Title: DDX60 Probable ATP-dependent RNA helicase DDX60, Homo sapiens (entries 1 to 155 of 310)

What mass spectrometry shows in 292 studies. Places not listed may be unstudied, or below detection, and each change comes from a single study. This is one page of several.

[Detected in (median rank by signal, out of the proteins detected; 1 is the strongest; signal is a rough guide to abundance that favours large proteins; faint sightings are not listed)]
urothelial tumoroids  rank 86 of 3800 (1 study)
urothelial tumor cells  rank 140 of 3700 (1 study)
MCF7-TR cells  rank 180 of 3100 (1 study)
small airway  rank 220 of 2600 (1 study)
Panc 10.05 cells  rank 600 of 5500 (1 study)
LS1034 cells  rank 790 of 7900 (1 study)
OKF6/TERT1 cells  rank 590 of 4100 (1 study)
SU.86.86 cells  rank 1000 of 7900 (1 study)
N/TERT-1 keratinocytes  rank 1100 of 6900 (1 study)
SW1990 cells  rank 1200 of 7000 (1 study)
THP-1 macrophages (Homo sapiens with Vaccinia virus)  rank 1200 of 7200 (1 study)
PANC-1 cells  rank 1400 of 8200 (2 studies, 1000 to 1800)
head and neck squamous cell carcinoma tumor  rank 1600 of 9200 (1 study)
peripheral blood mononuclear cells  rank 1300 of 6100 (4 studies, 1100 to 3900)
CD4+CCR6+ T cells  rank 1200 of 5000 (1 study)
tumor pericytes  rank 1300 of 5600 (1 study)
OCI-Ly1 cells  rank 1600 of 7900 (1 study)
organotypic epidermis  rank 1500 of 6700 (1 study)
naive T cells  rank 1400 of 5400 (1 study)
prostate cancer organoids  rank 1600 of 7100 (1 study)
pleura  rank 1400 of 5500 (1 study)
memory T cells  rank 1500 of 5500 (1 study)
induced regulatory T cells  rank 1200 of 3500 (1 study)
interventricular septum  rank 1500 of 5400 (1 study)
lymphoma cell lines  rank 2000 of 9100 (1 study)
NB4 cells  rank 1300 of 3800 (1 study)
HPAC cells  rank 1400 of 4300 (2 studies, 1100 to 1600)
pericytes  rank 1700 of 6500 (1 study)
HT-29 cells  rank 2000 of 9100 (3 studies, 1800 to 2900)
KBM-7 cells  rank 1900 of 7500 (1 study)
pancreatic ductal adenocarcinoma cells  rank 840 of 1400 (1 study)
mesenchymal stem cells  rank 1800 of 6300 (1 study)
HFF-1 cells (Homo sapiens with Human betaherpesvirus 5)  rank 1600 of 5100 (1 study)
SCaBER cells  rank 1700 of 5400 (1 study)
breast tumor  rank 1500 of 4100 (3 studies, 820 to 1700)
exocrine pancreas parenchyma  rank 1900 of 5900 (1 study)
MO3.13 cells  rank 1100 of 2000 (1 study)
mammary xenograft tumor (Homo sapiens with Mus musculus)  rank 2200 of 8100 (1 study)
pancreatic stroma  rank 1900 of 5300 (1 study)
MCF7 and T47D cells  rank 2200 of 7400 (1 study)
pericytes (Homo sapiens with Human immunodeficiency virus 1 with Severe acute respiratory syndrome coronavirus 2)  rank 2100 of 6500 (1 study)
HCC1937 cells  rank 1700 of 4100 (1 study)
Calu-3 cells (Homo sapiens with Severe acute respiratory syndrome coronavirus 2)  rank 2300 of 7500 (2 studies, 920 to 3600)
synovial membrane  rank 2200 of 7000 (1 study)
BT40 cells  rank 1800 of 4600 (1 study)
pericytes (Homo sapiens with Severe acute respiratory syndrome coronavirus 2)  rank 2200 of 6500 (1 study)
pancreatic tumor  rank 2400 of 8200 (2 studies, 1700 to 3200)
keratinocytes  rank 1800 of 4200 (2 studies, 1100 to 2400)
pancreatic tumor epithelium  rank 1600 of 3200 (1 study)
N/TERT keratinocytes  rank 1900 of 4700 (1 study)
dermal microvascular endothelial cells  rank 2200 of 6500 (1 study)
renal proximal tubular epithelial cells  rank 2400 of 7500 (1 study)
CD3+ T cells  rank 1600 of 3100 (1 study)
jejunal enterocytes  rank 2200 of 6200 (1 study)
renal proximal tubular epithelial cells (Homo sapiens with BK polyomavirus)  rank 2500 of 7500 (1 study)
pancreatic ductal adenocarcinoma xenograft (Homo sapiens with Mus musculus)  rank 1500 of 2800 (1 study)
AsPC-1 cells  rank 2400 of 6700 (1 study)
kidney tubular epithelial cells  rank 2800 of 9200 (1 study)
liver metastasis  rank 2500 of 7000 (1 study)
A549 cells  rank 2600 of 7200 (6 studies, 790 to 6200)
colorectal cancer organoids  rank 2400 of 6200 (1 study)
Capan-2 cells  rank 2200 of 4900 (1 study)
metastatic pancreatic ductal adenocarcinoma tumor  rank 2600 of 7000 (1 study)
adrenal gland  rank 2600 of 6900 (2 studies, 2000 to 3100)
nasal mucosa  rank 1900 of 4000 (1 study)
colorectal adenoma  rank 2500 of 6300 (2 studies, 930 to 4000)
CD34+ hematopoietic stem/progenitor cells  rank 2600 of 7000 (1 study)
macrophages  rank 1900 of 3600 (2 studies, 1700 to 2000)
conventional CD4+ T cells  rank 1800 of 3000 (1 study)
stratum corneum  rank 1900 of 3500 (1 study)
THP-1 cells  rank 2400 of 5500 (4 studies, 930 to 3700)
blood neutrophils  rank 2200 of 4800 (2 studies, 2100 to 2400)
HaCaT cells  rank 2800 of 7100 (4 studies, 2300 to 4800)
H441 cells  rank 2900 of 7700 (2 studies, 2700 to 3000)
urothelial cells (Homo sapiens with BK polyomavirus)  rank 2900 of 7500 (1 study)
ovarian tumor  rank 2900 of 7300 (3 studies, 2700 to 2900)
HPAF-II cells  rank 1700 of 2700 (3 studies, 1000 to 1800)
T cells  rank 2400 of 5100 (1 study)
urothelial cells  rank 3000 of 7500 (1 study)
lung adenocarcinoma cells  rank 2900 of 7100 (2 studies, 2900 to 3000)
CD8+ T cells  rank 1900 of 2900 (1 study)
thymus  rank 1900 of 3100 (1 study)
bronchoalveolar lavage fluid  rank 2400 of 4600 (1 study)
placenta barrier model  rank 3000 of 7000 (1 study)
endothelial colony forming cells  rank 3300 of 8300 (1 study)
CD8+ CAR-T cells  rank 2900 of 6400 (1 study)
hepatocyte spheroids  rank 2100 of 3200 (1 study)
intermediate monocytes  rank 2300 of 4100 (1 study)
skin organoid epidermis  rank 3100 of 7100 (1 study)
lung tumor  rank 3000 of 6600 (3 studies, 2900 to 3900)
jejunal mucosa  rank 3000 of 6400 (1 study)
melanoma  rank 3200 of 7400 (2 studies, 1300 to 5000)
bile duct  rank 2500 of 4600 (1 study)
ALL-SIL cells  rank 2200 of 3300 (1 study)
HEL cells  rank 2800 of 5500 (1 study)
right atrium  rank 2800 of 5300 (1 study)
A431 cells  rank 3400 of 7900 (3 studies, 2700 to 4300)
lung  rank 3600 of 8800 (3 studies, 3400 to 3800)
HaCaT cells (Homo sapiens with Human alphaherpesvirus 1)  rank 2900 of 5800 (1 study)
skin  rank 2700 of 5000 (4 studies, 1800 to 3200)
THP-1 macrophages  rank 2900 of 5500 (3 studies, 1200 to 3400)
left atrium  rank 2800 of 5300 (1 study)
colon mucosa  rank 2600 of 4600 (2 studies, 2400 to 2900)
SCC13 cells  rank 2600 of 4400 (1 study)
esophagus  rank 3000 of 5800 (3 studies, 760 to 3700)
OCI-AML3 cells  rank 2600 of 4300 (1 study)
temporal artery  rank 2600 of 4200 (1 study)
NCI-H660 cells  rank 3800 of 9500 (1 study)
breast  rank 3200 of 6600 (2 studies, 2400 to 4100)
liver  rank 2900 of 5200 (6 studies, 1600 to 3400)
MDA-MB-231 cells  rank 3300 of 6800 (10 studies, middle half 2800 to 4200)
oral squamous cell carcinoma  rank 2700 of 4600 (1 study)
DKFZ-BT40 cells  rank 3000 of 5600 (1 study)
coronary artery smooth muscle cells  rank 2600 of 4000 (1 study)
left ventricle  rank 3200 of 6100 (2 studies, 2600 to 3700)
thyroid gland  rank 2500 of 4000 (1 study)
colon goblet cells  rank 3400 of 6800 (1 study)
Jurkat cells  rank 3600 of 7500 (5 studies, 1400 to 5100)
skin-derived mast cells  rank 2600 of 4100 (1 study)
pancreas  rank 3300 of 6300 (2 studies, 3000 to 3500)
umbilical vein endothelial cells  rank 3400 of 6500 (1 study)
kidney  rank 3400 of 6400 (1 study)
HFFF-TERT fibroblasts (Homo sapiens with Human betaherpesvirus 5)  rank 3400 of 6200 (1 study)
tumor  rank 3400 of 6200 (1 study)
AGS cells  rank 3100 of 5300 (3 studies, 540 to 3600)
HUVEC  rank 4000 of 8500 (3 studies, 3700 to 5600)
CD4+ T cells  rank 3800 of 7700 (2 studies, 3100 to 4500)
thoracic aorta  rank 3600 of 6800 (1 study)
PC-3 cells  rank 3900 of 7900 (2 studies, 3300 to 4500)
sperm  rank 3600 of 6800 (2 studies, 2900 to 4300)
colon  rank 2900 of 4400 (3 studies, 2700 to 3200)
MDA-MB-468 cells  rank 4200 of 8800 (2 studies, 2500 to 5800)
SUM159PT cells  rank 3800 of 7200 (1 study)
mobilized peripheral blood CD34+ cells  rank 4100 of 8300 (1 study)
HMy2.C1R cells  rank 3900 of 7700 (1 study)
MCF7 cells  rank 4100 of 8200 (4 studies, 3400 to 4600)
valve interstitial cells  rank 3900 of 7600 (1 study)
HFFF-TERT fibroblasts (Homo sapiens with human cytomegalovirus)  rank 3400 of 5800 (1 study)
skeletal muscle  rank 3100 of 4600 (2 studies, 2700 to 3400)
iPSC-derived microglia  rank 3700 of 6500 (1 study)
CD4+ CAR-T cells  rank 3300 of 5100 (1 study)
HFFF2 cells (Homo sapiens with Human betaherpesvirus 5)  rank 3800 of 6800 (1 study)
iPSC-derived macrophages  rank 3900 of 7200 (2 studies, 3600 to 4100)
monocyte-derived macrophages  rank 3500 of 5700 (2 studies, 3000 to 3900)
intestinal organoid monolayers (Homo sapiens with microbial community)  rank 3700 of 6300 (1 study)
fibroblasts (Homo sapiens with Human betaherpesvirus 5)  rank 3800 of 6900 (1 study)
hepatocytes  rank 3400 of 5200 (1 study)
OECM-1 cells  rank 3800 of 6700 (1 study)
kidney tubulointerstitium  rank 3900 of 6800 (1 study)
A-498 cells  rank 4100 of 7400 (1 study)
LM3 cells  rank 3500 of 5300 (1 study)
colon organoids  rank 4100 of 7400 (1 study)
liver spheroids  rank 3700 of 5900 (1 study)
A549 cells (Homo sapiens with Influenza A virus)  rank 4500 of 8600 (3 studies, 3200 to 4900)
SEM cells  rank 4400 of 8100 (1 study)